# Protein abundance in human T47D breast cancer cells (rows 1–468 of 3750)

T47D is a human luminal breast cancer cell line that expresses estrogen and progesterone receptors, grown in RPMI medium with serum. This proteome comes from a small unenriched portion of digested cell lysate, set aside before phosphopeptide enrichment in a study of FGF receptor signalling. Which stimulation condition the portion came from is not stated.

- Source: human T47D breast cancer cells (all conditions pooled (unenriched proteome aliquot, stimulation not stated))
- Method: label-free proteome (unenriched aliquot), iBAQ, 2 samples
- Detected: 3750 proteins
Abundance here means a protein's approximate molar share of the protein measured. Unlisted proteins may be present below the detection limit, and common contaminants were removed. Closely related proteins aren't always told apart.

| gene | accession | abundance (%) |
| --- | --- | --- |
| KRT8 | P05787 | 2.8 |
| PPIA | P62937 | 1.6 |
| CRABP2 | P29373 | 1.3 |
| PFN1 | P07737 | 1.2 |
| GAPDH | P04406 | 1.1 |
| TXN | P10599 | 1.1 |
| ENO1 | P06733 | 1.1 |
| HSPA8 | P11142 | 0.92 |
| KRT18 | P05783 | 0.78 |
| HSP90AB1 | P08238 | 0.75 |
| CTSD | P07339 | 0.74 |
| KRT19 | P08727 | 0.74 |
| ACTB | P60709 | 0.73 |
| RAN | P62826 | 0.73 |
| NPM1 | P06748 | 0.72 |
| NME2 | P22392 | 0.7 |
| YWHAZ | P63104 | 0.69 |
| EEF1A1/EEF1A1P5 | P68104 | 0.69 |
| UBB | B4DV12 | 0.68 |
| S100A6 | P06703 | 0.68 |
| DBI | P07108 | 0.67 |
| HSPA5 | P11021 | 0.62 |
| HMGB1/HMGB1P1 | P09429 | 0.62 |
| HSP90AA1 | P07900 | 0.61 |
| PPIB | P23284 | 0.57 |
| CALM2 | E7EMB3 | 0.56 |
| TUBA1B | P68363 | 0.54 |
| RPLP2 | P05387 | 0.54 |
| PRDX1 | Q06830 | 0.53 |
| LDHA | P00338 | 0.52 |
| ATP5MG | O75964 | 0.51 |
| CFL1 | P23528 | 0.5 |
| PRDX5 | P30044 | 0.5 |
| PGK1 | P00558 | 0.47 |
| TUBB4B | P68371 | 0.47 |
| TPM3 | P06753 | 0.47 |
| RPL39P5/RPL39 | Q59GN2 | 0.46 |
| UBE2I | P63279 | 0.45 |
| HSPD1 | P10809 | 0.42 |
| P4HB | P07237 | 0.42 |
| MDH2 | P40926 | 0.41 |
| PTGES3 | Q15185 | 0.41 |
| PKM | P14618 | 0.4 |
| PGAM1 | P18669 | 0.4 |
| YWHAB | P31946 | 0.38 |
| HSPB1 | P04792 | 0.37 |
| IDH2 | P48735 | 0.37 |
| HSPE1 | P61604 | 0.36 |
| AGR2 | O95994 | 0.35 |
| ATP5F1B | P06576 | 0.35 |
| EEF1G | P26641 | 0.35 |
| HSPA1B/HSPA1A | P0DMV9 | 0.34 |
| NACA | Q13765 | 0.34 |
| PDIA3 | P30101 | 0.33 |
| HSP90B1 | P14625 | 0.33 |
| EIF4A1 | P60842 | 0.32 |
| ALDOA | P04075 | 0.32 |
| YWHAE | P62258 | 0.31 |
| RPL22 | P35268 | 0.31 |
| RPS25 | P62851 | 0.31 |
| EEF2 | P13639 | 0.3 |
| GSN | P06396 | 0.3 |
| CALR | P27797 | 0.3 |
| S100A11 | P31949 | 0.3 |
| TMBIM6 | F8VR05 | 0.29 |
| TAGLN2 | P37802 | 0.29 |
| CYCS | P99999 | 0.27 |
| RPSA | P08865 | 0.27 |
| RPL35 | P42766 | 0.27 |
| SNCG | O76070 | 0.26 |
| ADIRF | Q15847 | 0.26 |
| RPS14 | P62263 | 0.26 |
| HSPA9 | P38646 | 0.26 |
| RPS21 | P63220 | 0.26 |
| NHERF1 | O14745 | 0.25 |
| GPI | P06744 | 0.25 |
| RPS24 | P62847 | 0.25 |
| NPEPPS | P55786 | 0.25 |
| ARF1/ARF3 | P84077 | 0.24 |
| MYL6 | P60660 | 0.24 |
| SUMO2 | P61956 | 0.23 |
| FKBP4 | Q02790 | 0.23 |
| NAP1L1 | P55209 | 0.23 |
| RPL7A | P62424 | 0.23 |
| ST13/ST13P5/ST13P4 | P50502 | 0.22 |
| GDI2 | P50395 | 0.22 |
| RPL24 | P83731 | 0.22 |
| TKT | P29401 | 0.22 |
| RPL31 | P62899 | 0.21 |
| PARK7 | Q99497 | 0.21 |
| GSTM3 | P21266 | 0.21 |
| SUB1 | P53999 | 0.21 |
| PRDX6 | P30041 | 0.21 |
| ARL3 | P36405 | 0.2 |
| SLC25A5 | P05141 | 0.2 |
| STIP1 | P31948 | 0.2 |
| RPS18 | P62269 | 0.2 |
| LGALS3 | P17931 | 0.2 |
| TPT1 | P13693 | 0.2 |
| EZR | P15311 | 0.2 |
| TUBB | P07437 | 0.2 |
| EIF5A/EIF5AL1 | P63241 | 0.19 |
| ERP29 | P30040 | 0.19 |
| TP53I3 | Q53FA7 | 0.19 |
| AHCY | P23526 | 0.19 |
| TPI1 | P60174 | 0.19 |
| PEBP1 | P30086 | 0.18 |
| PRKCSH | P14314 | 0.18 |
| ATP5ME | P56385 | 0.18 |
| TFRC | P02786 | 0.18 |
| S100A13 | Q99584 | 0.18 |
| CLIC1 | O00299 | 0.18 |
| SNRPE | P62304 | 0.18 |
| MYH9 | P35579 | 0.18 |
| CNDP2 | Q96KP4 | 0.18 |
| CS | O75390 | 0.18 |
| FKBP3 | Q00688 | 0.18 |
| NCL | P19338 | 0.17 |
| RPS7 | P62081 | 0.17 |
| UFM1 | P61960 | 0.17 |
| RPS15A | P62244 | 0.17 |
| PSME1 | Q06323 | 0.17 |
| MIF | P14174 | 0.17 |
| HSBP1 | O75506 | 0.17 |
| RAB7A | P51149 | 0.17 |
| GLO1 | Q04760 | 0.17 |
| MDH1 | P40925 | 0.16 |
| ATP5PF | P18859 | 0.16 |
| RAB1B | Q9H0U4 | 0.16 |
| TALDO1 | P37837 | 0.16 |
| CCT6A | P40227 | 0.16 |
| RPL23A | P62750 | 0.16 |
| LRRC59 | Q96AG4 | 0.16 |
| TPD52 | P55327 | 0.16 |
| ANP32A | P39687 | 0.15 |
| PSMA4 | P25789 | 0.15 |
| RPL9 | P32969 | 0.15 |
| SET | Q01105 | 0.15 |
| YWHAG | P61981 | 0.15 |
| EEF1D | P29692 | 0.15 |
| XRCC6 | P12956 | 0.15 |
| CCT8 | P50990 | 0.15 |
| RPL4 | P36578 | 0.15 |
| FKBP1A | P62942 | 0.14 |
| BOLA2 | Q9H3K6 | 0.14 |
| ATP5PO | P48047 | 0.14 |
| ATP5F1A | P25705 | 0.14 |
| RBBP7 | Q16576 | 0.14 |
| UBA1 | P22314 | 0.14 |
| RPS6 | P62753 | 0.14 |
| HMGB2 | P26583 | 0.14 |
| HNRNPA0 | Q13151 | 0.14 |
| SNRPF | P62306 | 0.13 |
| RPL19 | P84098 | 0.13 |
| CCT4 | P50991 | 0.13 |
| SNRPD1 | P62314 | 0.13 |
| RPS13 | P62277 | 0.13 |
| UBE2N | P61088 | 0.13 |
| SNRPD3 | P62318 | 0.13 |
| PPA1 | Q15181 | 0.13 |
| FLNB | O75369 | 0.13 |
| NAXE | Q8NCW5 | 0.13 |
| MAPRE1 | Q15691 | 0.13 |
| PHGDH | O43175 | 0.13 |
| RPS16 | P62249 | 0.12 |
| HDGF | P51858 | 0.12 |
| RPS23 | P62266 | 0.12 |
| CCT5 | P48643 | 0.12 |
| SRP9 | P49458 | 0.12 |
| SLC25A3 | Q00325 | 0.12 |
| PSMA5 | P28066 | 0.12 |
| REEP5 | Q00765 | 0.12 |
| HNRNPF | P52597 | 0.12 |
| PTBP1 | P26599 | 0.12 |
| MUC1 | P15941 | 0.12 |
| UQCRB | P14927 | 0.12 |
| EEF1A2 | Q05639 | 0.12 |
| DSTN | P60981 | 0.12 |
| CSTB | P04080 | 0.12 |
| BLVRB | P30043 | 0.12 |
| YWHAQ | P27348 | 0.11 |
| PA2G4 | Q9UQ80 | 0.11 |
| SOD1 | P00441 | 0.11 |
| RPL17 | P18621 | 0.11 |
| UBE2V2 | Q15819 | 0.11 |
| RAB5C | P51148 | 0.11 |
| DDT/DDTL | P30046 | 0.11 |
| RPS8 | P62241 | 0.11 |
| PSMB3 | P49720 | 0.11 |
| RPS28 | P62857 | 0.11 |
| RPS4X/RPS4Y2 | P62701 | 0.11 |
| RPS12 | P25398 | 0.11 |
| PSMB1 | P20618 | 0.11 |
| CANX | P27824 | 0.11 |
| EHD1 | Q9H4M9 | 0.11 |
| CCT2 | P78371 | 0.11 |
| GOT1 | P17174 | 0.11 |
| RPL13 | P26373 | 0.11 |
| HNRNPA2B1 | P22626 | 0.11 |
| NUTF2 | P61970 | 0.1 |
| VDAC1 | P21796 | 0.1 |
| PRDX3 | P30048 | 0.1 |
| ETFA | P13804 | 0.1 |
| ATIC | P31939 | 0.1 |
| S100A10 | P60903 | 0.1 |
| PSMA6 | P60900 | 0.1 |
| RPN1 | P04843 | 0.1 |
| PCNA | P12004 | 0.1 |
| HNRNPK | P61978 | 0.1 |
| ARHGDIA | P52565 | 0.1 |
| ANP32E | Q9BTT0 | 0.1 |
| RPS19 | P39019 | 0.1 |
| AGR3 | Q8TD06 | 0.098 |
| PAK2 | Q13177 | 0.098 |
| ANP32B | Q92688 | 0.097 |
| RPL10/RPL10L | P27635 | 0.097 |
| RACK1 | P63244 | 0.096 |
| MTHFD1 | P11586 | 0.095 |
| RPS9 | P46781 | 0.095 |
| NDUFA4 | O00483 | 0.094 |
| PABPC1/PABPC3 | P11940 | 0.094 |
| RPL10A | P62906 | 0.094 |
| PAICS | P22234 | 0.094 |
| CAP1 | Q01518 | 0.094 |
| HMGB3 | O15347 | 0.093 |
| RPL27A | P46776 | 0.093 |
| PFDN6 | O15212 | 0.093 |
| TPD52L2 | O43399 | 0.092 |
| S100A4 | P26447 | 0.092 |
| RPL7 | P18124 | 0.092 |
| ALDH7A1 | P49419 | 0.092 |
| ECHS1 | P30084 | 0.091 |
| ATP5PD | O75947 | 0.09 |
| RPS17 | P08708 | 0.09 |
| ETFB | P38117 | 0.089 |
| ACTN4 | O43707 | 0.089 |
| RPL21 | P46778 | 0.089 |
| CAPZB | P47756 | 0.089 |
| PDCD6IP | Q8WUM4 | 0.089 |
| RPLP0/RPLP0P6 | P05388 | 0.089 |
| TUFM | P49411 | 0.088 |
| CISD1 | Q9NZ45 | 0.088 |
| CA12 | O43570 | 0.088 |
| ABRACL | Q9P1F3 | 0.087 |
| TMED10 | P49755 | 0.087 |
| RPL11 | P62913 | 0.087 |
| MYDGF | Q969H8 | 0.087 |
| KHDRBS1 | Q07666 | 0.086 |
| RAB11B | Q15907 | 0.086 |
| PRDX2 | P32119 | 0.085 |
| RPS2 | P15880 | 0.084 |
| AHNAK | Q09666 | 0.083 |
| ACOT13 | Q9NPJ3 | 0.083 |
| RPL5 | P46777 | 0.083 |
| SFN | P31947 | 0.082 |
| PCBP2 | Q15366 | 0.082 |
| PTGR1 | Q14914 | 0.082 |
| CKMT1A | P12532 | 0.082 |
| TXNDC17 | Q9BRA2 | 0.081 |
| PSMA7 | O14818 | 0.081 |
| SKP1 | P63208 | 0.081 |
| RPL3 | P39023 | 0.081 |
| KPNB1 | Q14974 | 0.081 |
| PSME3 | P61289 | 0.08 |
| LMNA | P02545 | 0.08 |
| VDAC2 | P45880 | 0.08 |
| CDK1 | P06493 | 0.078 |
| CDC37 | Q16543 | 0.078 |
| NUDT5 | Q9UKK9 | 0.078 |
| COX7A2 | P14406 | 0.078 |
| NUDT21 | O43809 | 0.077 |
| RAC1 | P63000 | 0.076 |
| COX6C | P09669 | 0.075 |
| FASN | P49327 | 0.075 |
| AIFM1 | O95831 | 0.075 |
| CACYBP | Q9HB71 | 0.075 |
| FBP1 | P09467 | 0.074 |
| MYL12A/MYL12B | P19105 | 0.074 |
| PGD | P52209 | 0.074 |
| HADHA | P40939 | 0.073 |
| PSMD11 | O00231 | 0.073 |
| RANBP1 | P43487 | 0.072 |
| RPL26/RPL26L1 | P61254 | 0.072 |
| RPS11 | P62280 | 0.071 |
| OTUB1 | Q96FW1 | 0.071 |
| TPD52L1 | Q16890 | 0.07 |
| CD2AP | Q9Y5K6 | 0.07 |
| FH | P07954 | 0.07 |
| COPZ1 | P61923 | 0.07 |
| CAPZA1 | P52907 | 0.07 |
| RPL27 | P61353 | 0.07 |
| SERPINH1 | P50454 | 0.07 |
| CCT3 | P49368 | 0.07 |
| CAPNS1 | P04632 | 0.069 |
| COX5B | P10606 | 0.069 |
| EIF3K | Q9UBQ5 | 0.069 |
| ARF5 | P84085 | 0.069 |
| DLST | P36957 | 0.069 |
| XRCC5 | P13010 | 0.069 |
| RPS3A | P61247 | 0.069 |
| TSFM | P43897 | 0.068 |
| SAR1A | Q9NR31 | 0.068 |
| PSMC3 | P17980 | 0.068 |
| SEPTIN2 | Q15019 | 0.067 |
| HADHB | P55084 | 0.067 |
| FEN1 | P39748 | 0.067 |
| EIF2S3/EIF2S3B | P41091 | 0.067 |
| ACTR2 | P61160 | 0.067 |
| BTF3L4 | Q96K17 | 0.066 |
| SRP14 | P37108 | 0.066 |
| RPS3 | P23396 | 0.065 |
| PDIA4 | P13667 | 0.065 |
| NAP1L4 | Q99733 | 0.065 |
| HYOU1 | Q9Y4L1 | 0.065 |
| AARS1 | P49588 | 0.064 |
| PDZK1/PDZK1P1 | Q5T2W1 | 0.064 |
| EEF1B2 | P24534 | 0.064 |
| EDF1 | O60869 | 0.064 |
| PDIA6 | Q15084 | 0.064 |
| DYNLRB1 | Q9NP97 | 0.063 |
| CNN3 | Q15417 | 0.063 |
| RPL15 | P61313 | 0.063 |
| CYB5A | P00167 | 0.063 |
| STRAP | Q9Y3F4 | 0.062 |
| ABHD14B | Q96IU4 | 0.062 |
| RPL6 | Q02878 | 0.062 |
| SUMF2 | Q8NBJ7 | 0.061 |
| U2AF2 | P26368 | 0.061 |
| GGH | Q92820 | 0.061 |
| RPL34 | P49207 | 0.061 |
| KRT7 | P08729 | 0.061 |
| ACAT1 | P24752 | 0.061 |
| COX4I1 | P13073 | 0.061 |
| HNRNPA1/HNRNPA1L2 | P09651 | 0.06 |
| SEPTIN9 | Q9UHD8 | 0.06 |
| GNPNAT1 | Q96EK6 | 0.06 |
| ELOC | Q15369 | 0.06 |
| HSP90AB2P | Q58FF8 | 0.06 |
| YIPF5 | Q969M3 | 0.059 |
| HSD17B10 | Q99714 | 0.059 |
| PSMA2 | P25787 | 0.059 |
| GGCT | O75223 | 0.059 |
| EFHD1 | Q9BUP0 | 0.059 |
| AK1 | P00568 | 0.059 |
| LGALS1 | P09382 | 0.058 |
| ATOX1 | O00244 | 0.058 |
| RPS5 | P46782 | 0.058 |
| HNRNPD | Q14103 | 0.058 |
| CSE1L | P55060 | 0.057 |
| DCTN2 | Q13561 | 0.057 |
| UBE2K | P61086 | 0.057 |
| PSMA3 | P25788 | 0.057 |
| RDX | P35241 | 0.057 |
| RAD23B | P54727 | 0.057 |
| CCT7 | Q99832 | 0.057 |
| IQGAP1 | P46940 | 0.056 |
| VCP | P55072 | 0.056 |
| EPHX1 | P07099 | 0.056 |
| ARHGAP1 | Q07960 | 0.056 |
| SEPTIN7 | Q16181 | 0.056 |
| IMPDH2 | P12268 | 0.056 |
| RUVBL1 | Q9Y265 | 0.056 |
| ATP5PB | P24539 | 0.056 |
| SSR3 | Q9UNL2 | 0.056 |
| GLUD1/GLUD2 | P00367 | 0.055 |
| ASS1 | P00966 | 0.055 |
| SLC3A2 | P08195 | 0.055 |
| LRPPRC | P42704 | 0.055 |
| EEF1E1 | O43324 | 0.055 |
| LSM2 | Q9Y333 | 0.055 |
| ENSA | O43768 | 0.054 |
| EIF2S2 | P20042 | 0.054 |
| PTPA | Q15257 | 0.054 |
| ACLY | P53396 | 0.054 |
| CLTC | Q00610 | 0.054 |
| WARS1 | P23381 | 0.054 |
| PFDN5 | Q99471 | 0.054 |
| SEC61G | P60059 | 0.054 |
| GSS | P48637 | 0.054 |
| CALU | O43852 | 0.054 |
| SLC25A10 | Q9UBX3 | 0.054 |
| MYCBP | Q99417 | 0.053 |
| UQCRC2 | P22695 | 0.053 |
| BANF1 | O75531 | 0.052 |
| SCP2 | P22307 | 0.052 |
| RAP1B/RAP1BL | P61224 | 0.052 |
| PPP2R1A | P30153 | 0.052 |
| CDC42 | P60953 | 0.052 |
| RAB13 | P51153 | 0.052 |
| TRIM28 | Q13263 | 0.052 |
| HARS1 | P12081 | 0.051 |
| VAPB | O95292 | 0.051 |
| RAB14 | P61106 | 0.05 |
| ALDH9A1 | P49189 | 0.05 |
| PDAP1 | Q13442 | 0.05 |
| RAB18 | Q9NP72 | 0.05 |
| ACADVL | P49748 | 0.05 |
| VIM | P08670 | 0.05 |
| HADH | Q16836 | 0.049 |
| CTNNA1 | P35221 | 0.049 |
| PSMA1 | P25786 | 0.049 |
| C1QBP | Q07021 | 0.049 |
| RPL13A | P40429 | 0.049 |
| FUS | P35637 | 0.049 |
| FUBP1 | Q96AE4 | 0.049 |
| CAND1 | Q86VP6 | 0.049 |
| SUCLG2 | Q96I99 | 0.048 |
| TBCA | O75347 | 0.048 |
| ACTN1 | P12814 | 0.048 |
| PTGR2 | Q8N8N7 | 0.048 |
| TARDBP | Q13148 | 0.048 |
| HSPA4 | P34932 | 0.048 |
| NANS | Q9NR45 | 0.047 |
| PNP | P00491 | 0.047 |
| PCMT1 | P22061 | 0.047 |
| PSMB2 | P49721 | 0.047 |
| LSM6 | P62312 | 0.047 |
| SFPQ | P23246 | 0.047 |
| G6PD | P11413 | 0.047 |
| LYPLA1 | O75608 | 0.047 |
| BTF3 | P20290 | 0.047 |
| AKR1A1 | P14550 | 0.047 |
| PSMD7 | P51665 | 0.047 |
| RMDN1 | Q96DB5 | 0.047 |
| RPS27L | Q71UM5 | 0.047 |
| PPA2 | Q9H2U2 | 0.046 |
| UGDH | O60701 | 0.046 |
| RCN1 | Q15293 | 0.046 |
| NUDC | Q9Y266 | 0.046 |
| SYNCRIP | O60506 | 0.046 |
| GARS1 | P41250 | 0.046 |
| TFG | Q92734 | 0.046 |
| USP14 | P54578 | 0.046 |
| DECR1 | Q16698 | 0.045 |
| GLRX3 | O76003 | 0.045 |
| RTCB | Q9Y3I0 | 0.045 |
| PFDN1 | O60925 | 0.045 |
| ATP1B3 | P54709 | 0.045 |
| ARF6 | P62330 | 0.045 |
| MARS1 | P56192 | 0.045 |
| RPL36 | Q9Y3U8 | 0.045 |
| ECI2 | O75521 | 0.045 |
| PDXK | O00764 | 0.045 |
| ECI1 | P42126 | 0.045 |
| CBR1 | P16152 | 0.044 |
| PFKP | Q01813 | 0.044 |
| TKFC | Q3LXA3 | 0.044 |
| H2AC14/H2AC12/H2AJ/… | Q99878 | 0.044 |
| NDUFAB1 | O14561 | 0.044 |
| RPL32 | P62910 | 0.043 |
| RPL29 | P47914 | 0.043 |
| SSR1 | P43307 | 0.043 |
| ERH | P84090 | 0.043 |
| VAT1 | Q99536 | 0.042 |
| LTA4H | P09960 | 0.042 |
| GNB1 | P62873 | 0.042 |
| HNRNPU | Q00839 | 0.042 |
| LMNB1 | P20700 | 0.042 |
| CTTN | Q14247 | 0.042 |
| RPL8 | P62917 | 0.042 |
| KARS1 | Q15046 | 0.042 |
| EPRS1 | P07814 | 0.042 |
| SLC25A6 | P12236 | 0.042 |
| UFC1 | Q9Y3C8 | 0.042 |
| EIF4G1 | Q04637 | 0.041 |
| GFUS | Q13630 | 0.041 |
| EIF3L | Q9Y262 | 0.041 |
| NONO | Q15233 | 0.041 |

Keratin 8 heads the list, with KRT18 and KRT19 also high, as expected for a luminal epithelial line. Cathepsin D, a lysosomal protease secreted in large amounts by hormone-responsive breast cancer cells, and the retinoic acid carrier CRABP2 are also prominent.